**DF1 – Trihelix transcription factor DF1 in Arabidopsis thaliana**

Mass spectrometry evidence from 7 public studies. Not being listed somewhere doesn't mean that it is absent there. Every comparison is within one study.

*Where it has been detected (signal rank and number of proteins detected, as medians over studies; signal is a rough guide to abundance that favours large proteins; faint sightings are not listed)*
- root  #4000 of 7800 (2 studies, 2700 to 5200)
- seedling  #4000 of 6800 (1 study)
- seed  #4600 of 7800 (1 study)

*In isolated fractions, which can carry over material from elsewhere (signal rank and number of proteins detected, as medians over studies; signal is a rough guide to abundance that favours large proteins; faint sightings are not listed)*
- leaf nuclei, nuclear extract  #410 of 1600 (1 study)

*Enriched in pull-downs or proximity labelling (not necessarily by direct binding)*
- YFP-RH3 pull-down vs untransformed control, Pst DC3000 hrcC- inoculated — anti-GFP pull-downs from leaves of adult Arabidopsis thaliana plants inoculated with Pseudomonas syringae pv. tomato DC3000 hrcC- — quantified only in RH3 hrcC- (n=3)
- YFP-RH3 pull-down vs untransformed control, Pst DC3000 (HopZ1a) inoculated — anti-GFP pull-downs from leaves of adult Arabidopsis thaliana plants inoculated with Pseudomonas syringae pv. tomato DC3000 (HopZ1a) — quantified only in RH3 HopZ1a (n=3)
- VRN1-FLAG line #24 IP vs IP in wild type without the transgene — anti-FLAG immunoprecipitates from crosslinked nuclei of Arabidopsis thaliana seedlings — 4-fold (n=2)
- VRN1-FLAG line #37 IP vs IP in wild type without the transgene — anti-FLAG immunoprecipitates from crosslinked nuclei of Arabidopsis thaliana seedlings — 5.7-fold (n=2)